# BP3117 (Restriction endonuclease), Bordetella pertussis

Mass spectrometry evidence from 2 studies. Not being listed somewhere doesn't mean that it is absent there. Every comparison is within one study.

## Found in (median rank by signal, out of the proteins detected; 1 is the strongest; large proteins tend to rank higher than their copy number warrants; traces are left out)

- cultured cells | #1500 of 2300 (1 study)

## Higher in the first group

- Bordetella pertussis Tohama I cultured in Steiner-Scholte medium; hfq deletion vs wild type, both in iron-replete medium: 3.7-fold (n=4)
- Bordetella pertussis Tohama I cultured in Steiner-Scholte medium; hfq deletion vs wild type, both in iron-depleted medium: 21-fold (n=4)
- Bordetella pertussis Tohama I cultured in Steiner-Scholte medium; iron-depleted vs iron-replete medium, hfq mutant: 6.8-fold (n=4)